Title: REXO1 – RNA exonuclease 1 homolog, Homo sapiens [Q8N1G1]

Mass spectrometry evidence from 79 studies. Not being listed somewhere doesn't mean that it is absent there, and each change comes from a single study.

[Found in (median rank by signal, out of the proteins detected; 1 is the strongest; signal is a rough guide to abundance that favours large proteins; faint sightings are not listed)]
adrenal gland	no. 700 of 6300 (1 study)
BeWo b30 cells	no. 810 of 3400 (1 study)
MOLM-13 cells	no. 1300 of 3800 (1 study)
DKFZ-BT66 cells	no. 1900 of 5700 (1 study)
iPSC-derived cardiac cells	no. 2200 of 6800 (1 study)
DKFZ-BT40 cells	no. 2100 of 5600 (1 study)
D283 Med cells	no. 3500 of 9600 (1 study)
SUM159PT cells	no. 3000 of 7200 (1 study)
NCI-H929 cells	no. 3400 of 8500 (1 study)
Flp-In T-REx 293 cells	no. 3900 of 8300 (1 study)
induced neurons	no. 3900 of 7800 (2 studies, 3000 to 4800)
cancer cell lines	no. 3800 of 7300 (1 study)
JJN-3 cells	no. 4200 of 8400 (1 study)
MAST109 cells	no. 4300 of 8700 (1 study)
RC-K8 cells	no. 4100 of 7800 (1 study)
SEM cells	no. 4200 of 8100 (1 study)
SH-SY5Y cells	no. 4400 of 8600 (4 studies, 3200 to 6500)
KCNR cells	no. 4500 of 8700 (1 study)
Jurkat cells	no. 4200 of 7700 (1 study)
Mast97 cells	no. 4600 of 8700 (1 study)
OCI-Ly1 cells	no. 4500 of 7900 (1 study)
renal proximal tubular epithelial cells	no. 4200 of 6400 (1 study)
renal proximal tubular epithelial cells (Homo sapiens with BK polyomavirus)	no. 4200 of 6400 (1 study)
embryoid bodies	no. 5100 of 9500 (1 study)
T-ALL cells	no. 4600 of 7500 (1 study)
HAP1 cells	no. 4800 of 7900 (2 studies, 4500 to 5000)
NALM-6 cells	no. 4800 of 8100 (1 study)
HT-1080 cells	no. 5000 of 8900 (1 study)
induced pluripotent stem cells	no. 4900 of 8000 (4 studies, 4300 to 5300)
HCT116 cells	no. 4900 of 7800 (3 studies, 4200 to 6000)
LM2 cells	no. 4800 of 7400 (1 study)
IMR-90 cells	no. 5100 of 8500 (1 study)
MM.1S cells	no. 5100 of 8300 (1 study)
osteosarcoma cells	no. 4700 of 7100 (1 study)
bone marrow mesenchymal stem cells	no. 4700 of 7100 (1 study)
1321N1 cells	no. 5900 of 11000 (1 study)
LS180 cells	no. 5900 of 11000 (1 study)
TIG-3 cells	no. 4700 of 6700 (1 study)
KBM-7 cells	no. 5000 of 7500 (1 study)
MD55A3 cells	no. 5000 of 7700 (1 study)
RKO cells	no. 4900 of 7000 (1 study)
SK-MEL-28 cells	no. 6100 of 11000 (1 study)
MEL202 R625G-DEG cells	no. 5300 of 7900 (1 study)
BE(2)-C cells	no. 5100 of 7400 (1 study)
HEK293 cells	no. 5900 of 9800 (2 studies, 5700 to 6000)
iPSC-derived dopaminergic neurons	no. 5700 of 8800 (1 study)
iPSC-derived neuronal cells	no. 5300 of 7600 (1 study)
Huh7 cells	no. 6400 of 11000 (1 study)
kidney tubular epithelial cells	no. 6000 of 9200 (1 study)
Merkel cell carcinoma xenograft tumor (Homo sapiens with Mus musculus)	no. 6600 of 11000 (1 study)
MDA-MB-468 cells	no. 6900 of 11000 (1 study)
iPSC-derived cardiomyocytes	no. 7000 of 11000 (1 study)

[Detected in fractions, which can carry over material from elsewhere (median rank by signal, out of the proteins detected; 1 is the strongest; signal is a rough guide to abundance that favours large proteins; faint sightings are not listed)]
Huh7 cells, nucleus	no. 1200 of 4200 (1 study)

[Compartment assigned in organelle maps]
nucleus	NCI-H1975 cells, NCI-H2009 cells, NCI-H727 cells, Flp-In 293 cells, HEK293 cells
nucleosol	HCC827 cells

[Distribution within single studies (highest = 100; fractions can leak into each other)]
fractions of HEK293T cells: SEC61b-positive ER membrane vesicles 100, microsomes 34, whole 34

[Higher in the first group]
TGS1 knockdown vs control shRNA [human acute myeloid leukaemia cells]: 1.7x (n=3)
EBV infection (2 days) vs uninfected [primary B cells isolated from human peripheral blood and cultured]: 1.3x (n=3)
FBL knockdown vs scrambled control, 96 h [cultured human cells]: 1.3x (n=3)
iPSC 201B7 vs parental dermal fibroblasts [human induced pluripotent stem cells 201B7 vs human dermal fibroblasts HDF1388 in culture]: quantified only in iPSC (n=3)
day 9 of differentiation vs day 0 iPSCs [human Ff-I01 iPSCs differentiated into hepatocyte-like cells in 2D culture]: 1.9x (n=3)
day 11 of differentiation vs day 0 iPSCs [human Ff-I01 iPSCs differentiated into hepatocyte-like cells in 2D culture]: 1.9x (n=3)
squamous cell carcinoma vs adenocarcinoma [early-stage non-small cell lung cancer tumours]: 1.4x (n=32)
large cell neuroendocrine carcinoma vs adenocarcinoma [early-stage non-small cell lung cancer tumours]: 1.3x (n=10)
CD44 siRNA knockdown vs control [human MDA-MB-468 breast cancer cells]: 1.3x (n=3)
MPP8 knockout vs non-targeting control [human SK-N-BE2 neuroblastoma cells expressing Cas9]: quantified only in MPP8 knockout (n=3)
500 nM decitabine vs untreated [human SKOV3-IP1 ovarian cancer cells]: quantified only in decitabine (n=3)
prostratin vs untreated [human U1 promonocytic cells latently infected with HIV-1]: 1.4x (n=3)
H2O2 (5 min) vs untreated [chromatin fraction of human U2OS cells]: 2.2x (n=4)
H2O2 (20 min) vs untreated [chromatin fraction of human U2OS cells]: 2.7x (n=4)

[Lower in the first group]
cortical organoids (IDMA medium) vs undifferentiated iPSCs [10-week cortical organoids differentiated from human induced pluripotent stem cells vs human induced pluripotent stem cells (UCLiOO017-A-1 line)]: quantified only in iPSC (n=3)
Torin vs DMSO [cultured human cells (FamC set)]: 1.3x (n=4)
embryoid bodies vs iPSCs [embryoid bodies differentiated from human hi12 iPSCs vs human hi12 induced pluripotent stem cells]: 1.6x (n=3)
polychromatophilic stage vs late basophilic stage [FACS-sorted erythroid cells from in vitro differentiation of human CD34+ hematopoietic stem and progenitor cells]: 1.6x (n=4)
narciclasine (24 h) vs DMSO [human HMC3 microglial cells]: 2.5x (n=3)
replicative senescent vs proliferative [NP-40-insoluble fraction of human IMR90 lung fibroblasts]: 1.5x (n=4)
Inflachromene (5 days) vs untreated [proliferative early-passage human IMR90 lung fibroblasts]: 2.8x (n=3)
DMAG-17 (3 days) vs untreated [proliferative early-passage human IMR90 lung fibroblasts]: 1.8x (n=3)
serum starvation (0.01% FBS, 1 day) vs complete medium [proliferative early-passage human IMR90 lung fibroblasts]: 2.1x (n=3)
heat shock (0 h recovery) vs mock shock [NP-40-soluble proteins of human K562 cells]: 2.1x (n=3)
heat shock (1 h recovery) vs mock shock [NP-40-soluble proteins of human K562 cells]: 1.7x (n=3)
heat shock (2 h recovery) vs mock shock [NP-40-soluble proteins of human K562 cells]: 1.4x (n=3)
STARD7 shRNA knockdown vs control shRNA [human MCF7 breast cancer cells]: quantified only in control (n=3)
RMC-7977 (168 h) vs DMSO [human PANC-1 pancreatic cancer cells]: 1.9x (n=3)
differentiation for 10 days vs undifferentiated, wild type [human SH-SY5Y neuroblastoma cells]: 1.7x (n=3)
MVA infection (12 h) vs mock-infected (12 h) [PMA-differentiated human THP-1 macrophages]: 1.5x (n=2)
MVA infection with cytosine arabinoside (12 h) vs mock-infected (12 h) [PMA-differentiated human THP-1 macrophages]: 1.4x (n=2)
prostratin vs untreated [human U937 promonocytic cells]: 1.7x (n=3)

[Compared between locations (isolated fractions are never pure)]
nucleus vs cytosol, resting cells [Homo sapiens CD4+ T cells]: 3.2x higher (n=3)
nuclear fraction vs cytoplasmic fraction [Homo sapiens HEK293F cells]: quantified only in nucleus input (n=4)

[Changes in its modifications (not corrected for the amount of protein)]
S121 phosphorylation (Q8N1G1): 10% serum (10 min) vs untreated [human cardiac myocytes (HCM) in culture]: 8x higher (n=4)
S358 phosphorylation (Q8N1G1): CT45 siRNA vs control siRNA, untreated [human 59M ovarian cancer cells]: 2x lower (n=4)
S358 phosphorylation (Q8N1G1): CT45 siRNA vs control siRNA, carboplatin [human 59M ovarian cancer cells]: 2.1x lower (n=4)
S358 phosphorylation (Q8N1G1): 10% serum (10 min) vs untreated [human cardiac myocytes (HCM) in culture]: 2.1x lower (n=4)
S422 phosphorylation (Q8N1G1): okadaic acid vs untreated [human retinal pigment epithelial cells]: 1.7x lower (n=3)
S422 phosphorylation (Q8N1G1): DYRK1B-SFB overexpression (doxycycline, 36 h) vs DYRK1B control line [human RPE1 epithelial cells]: 1.5x lower (n=2)
S459 phosphorylation (Q8N1G1): okadaic acid vs untreated [human retinal pigment epithelial cells]: 1.5x lower (n=3)
S459 phosphorylation (Q8N1G1): DYRK1B-SFB overexpression (doxycycline, 36 h) vs DYRK1B control line [human RPE1 epithelial cells]: 1.5x lower (n=2)
S459 phosphorylation (Q8N1G1): LB-100 (4 µM, 12 h) vs untreated [human SW-480 colorectal adenocarcinoma cells]: 1.5x lower (n=4)
S459 phosphorylation (Q8N1G1): MRTX1257 (24 h) vs DMSO [human SW837 colorectal cancer cells]: 1.4x lower (n=4)
S465 phosphorylation (Q8N1G1): DYRK1B-SFB overexpression (doxycycline, 36 h) vs DYRK1B control line [human RPE1 epithelial cells]: 1.6x lower (n=2)
S499 phosphorylation (Q8N1G1): 30 min anti-IgM stimulation vs unstimulated, both with DMSO solvent [human BL-2 Burkitt lymphoma cells]: 2.4x higher (n=2)
S499 phosphorylation (Q8N1G1): 10% serum (10 min) vs untreated [human cardiac myocytes (HCM) in culture]: 3.6x higher (n=4)
S610 phosphorylation (Q8N1G1): LB-100 (4 µM, 12 h) vs untreated [human SW-480 colorectal adenocarcinoma cells]: 1.6x lower (n=4)
S913 phosphorylation (Q8N1G1): 10% serum (10 min) vs untreated [human DLD-1 cells]: 3.8x lower (n=4)
S914 phosphorylation (Q8N1G1): vvDD-IL2 vaccinia virus infection vs mock [human PANC-1 pancreatic carcinoma cells]: 1.4x lower (n=4)